**Arabidopsis thaliana At1g19130 – RmlC-like jelly roll fold protein**

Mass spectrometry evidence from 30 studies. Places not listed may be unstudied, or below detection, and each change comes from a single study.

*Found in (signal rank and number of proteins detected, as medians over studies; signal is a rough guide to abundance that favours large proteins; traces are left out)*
leaf epidermis (Arabidopsis thaliana with Fusarium graminearum) [no. 710 of 3600 (1 study)]
seed [no. 940 of 4600 (2 studies, 930 to 960)]
leaf epidermis [no. 1000 of 3700 (1 study)]
root [no. 2100 of 6600 (5 studies, 1400 to 3900)]
cultured cells [no. 1900 of 5100 (2 studies, 1800 to 1900)]
seedling [no. 2000 of 5400 (9 studies, middle half 2000 to 2300)]
leaf [no. 2000 of 3500 (2 studies, 1500 to 2400)]
whole plant [no. 2300 of 4600 (4 studies, 620 to 3900)]
shoot [no. 2700 of 6100 (2 studies, 2600 to 2800)]
cell suspension culture [no. 3300 of 4800 (1 study)]

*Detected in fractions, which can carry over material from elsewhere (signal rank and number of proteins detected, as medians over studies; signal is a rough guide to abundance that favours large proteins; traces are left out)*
hypocotyl, cytosol [no. 510 of 2900 (1 study)]
seed, monosomes [no. 1500 of 5900 (1 study)]
cell suspension culture, soluble fraction [no. 1800 of 6000 (1 study)]

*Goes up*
simultaneous copper and iron deficiency vs control [rosette leaves of hydroponically grown Arabidopsis thaliana Col-0 plants]: 2× (n=4)
pNHP1 line vs wild type [leaves of 28-day-old Arabidopsis thaliana plants]: 2× (n=3)
Cvi-0 vs Col-0, imbibed seeds, monosomal fraction [seeds of Arabidopsis thaliana accession Cvi-0 vs seeds of Arabidopsis thaliana accession Col-0]: 2.1× (n=3)
Cvi-0 vs Col-0, imbibed seeds, polysomal fraction [seeds of Arabidopsis thaliana accession Cvi-0 vs seeds of Arabidopsis thaliana accession Col-0]: 3.4× (n=3)
150 mM NaCl for 2 days vs untreated, in Col-0 [seedlings of Arabidopsis thaliana Col-0]: 4.8× (n=3)

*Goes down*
72 h white light vs 0 h (etiolated) [whole seedlings of Arabidopsis thaliana Col-0 grown 3 days in the dark]: 1.8× (n=3)
96 h white light vs 0 h (etiolated) [whole seedlings of Arabidopsis thaliana Col-0 grown 3 days in the dark]: 1.5× (n=3)
nitrogen starvation vs control with nitrogen, in atg5 knockout [Arabidopsis thaliana plants]: 1.7× (n=4)
nitrogen starvation vs control with nitrogen, in atg8 nine-gene mutant [Arabidopsis thaliana plants]: 1.5× (n=4)